TG 18:2_32:0

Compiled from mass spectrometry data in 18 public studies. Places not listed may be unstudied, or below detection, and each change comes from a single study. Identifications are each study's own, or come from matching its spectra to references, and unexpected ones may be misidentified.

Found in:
- blood plasma (Homo sapiens); 4 studies
- liver (Mus musculus); 2 studies
- blood serum (Bos taurus); 1 study
- blood serum (Homo sapiens); 1 study
- adipose stem cells (Homo sapiens); 1 study
- umbilical cord blood plasma (Homo sapiens); 1 study
- MCF-7 cells (Homo sapiens); 1 study
- T-47D cells (Homo sapiens); 1 study
- feces (Homo sapiens); 1 study
- A549 cells (Homo sapiens); 1 study
- T3M4 cells (Homo sapiens); 1 study
- bone marrow-derived macrophages (Mus musculus); 1 study
- liver tumor (Mus musculus); 1 study
- blood plasma (Mus musculus); 1 study
- liver (Rattus norvegicus); 1 study

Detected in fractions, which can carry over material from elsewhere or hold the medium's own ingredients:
- SH-SY5Y cells, endolysosomes (Homo sapiens); 1 study

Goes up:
- long-chain triglyceride ketogenic diet vs control diet [plasma of mice bearing A375 human melanoma xenografts]: 3.1-fold (n=11)
- LCT-MCT ketogenic diet vs control diet [plasma of mice bearing A375 human melanoma xenografts]: 2.7-fold (n=10)
- long-chain triglyceride ketogenic diet vs control diet [plasma of mice bearing WM3000 human melanoma xenografts]: 7-fold (n=12)
- LCT-MCT ketogenic diet vs control diet [plasma of mice bearing WM3000 human melanoma xenografts]: 5.3-fold (n=12)
- long-chain triglyceride ketogenic diet vs control diet [plasma of mice bearing WM47 human melanoma xenografts]: 3.2-fold (n=7)
- acetylated LDL preload vs untreated [bone marrow-derived macrophages from male C57BL/6J mice]: 140-fold (n=4)
- TLR2 ligand (48 h) vs untreated [bone marrow-derived macrophages from male C57BL/6J mice]: 2.1-fold (n=4)
- TLR3 ligand (48 h) vs untreated [bone marrow-derived macrophages from male C57BL/6J mice]: 23-fold (n=4)
- TLR4 ligand (48 h) vs untreated [bone marrow-derived macrophages from male C57BL/6J mice]: 53-fold (n=4); this study has 6 more such comparisons
- TLR2 ligand (24 h) vs untreated [bone marrow-derived macrophages differentiated in culture from C57BL/6J mice]: 1.7-fold (n=4)
- TLR3 ligand (24 h) vs untreated [bone marrow-derived macrophages differentiated in culture from C57BL/6J mice]: 2.1-fold (n=4)
- TLR4 ligand (24 h) vs untreated [bone marrow-derived macrophages differentiated in culture from C57BL/6J mice]: 1.9-fold (n=4)
- TLR7 ligand (24 h) vs untreated [bone marrow-derived macrophages differentiated in culture from C57BL/6J mice]: 1.6-fold (n=4); this study has 6 more such comparisons
- TLR2 ligand (48 h) vs untreated, TRIF knockout [bone marrow-derived macrophages from C57BL/6J mice]: 2.2-fold (n=4)
- TLR4 ligand (48 h) vs untreated, TRIF knockout [bone marrow-derived macrophages from C57BL/6J mice]: 4.4-fold (n=3)
- TLR2 ligand (48 h) vs untreated [bone marrow-derived macrophages from C57BL/6J mice]: 2.4-fold (n=4)
- TLR3 ligand (48 h) vs untreated [bone marrow-derived macrophages from C57BL/6J mice]: 27-fold (n=4)
- TLR4 ligand (48 h) vs untreated [bone marrow-derived macrophages from C57BL/6J mice]: 20-fold (n=4)
- TLR7 ligand (48 h) vs untreated [bone marrow-derived macrophages from C57BL/6J mice]: 11-fold (n=4); this study has 2 more such comparisons
- interferon-beta vs untreated [bone marrow-derived macrophages from C57BL/6J mice, wild-type]: 2-fold (n=4)
- interferon-gamma vs untreated [bone marrow-derived macrophages from C57BL/6J mice, wild-type]: 1.7-fold (n=4)
- TLR3 ligand vs untreated [bone marrow-derived macrophages from C57BL/6J mice, wild-type]: 7.7-fold (n=4)
- TLR4 ligand vs untreated [bone marrow-derived macrophages from C57BL/6J mice, wild-type]: 5.8-fold (n=4); this study has 4 more such comparisons
- high fat diet vs control diet, both PBS injected [liver of adult male C57BL/6N mice]: 6-fold (n=4)
- giredestrant (2 days) vs DMSO [human MCF-7 breast cancer cells]: 1.5-fold (n=4)
- giredestrant (7 days) vs DMSO [human MCF-7 breast cancer cells]: 2.7-fold (n=4)
- giredestrant (14 days) vs DMSO [human MCF-7 breast cancer cells]: 1.8-fold (n=4)
- giredestrant (1 nM, 7 days) vs DMSO [human MCF-7 breast cancer cells]: 3-fold (n=4)
- palbociclib (200 nM, 7 days) vs DMSO [human MCF-7 breast cancer cells]: 2.1-fold (n=4)
- giredestrant plus palbociclib (7 days) vs DMSO [human MCF-7 breast cancer cells]: 6.8-fold (n=4)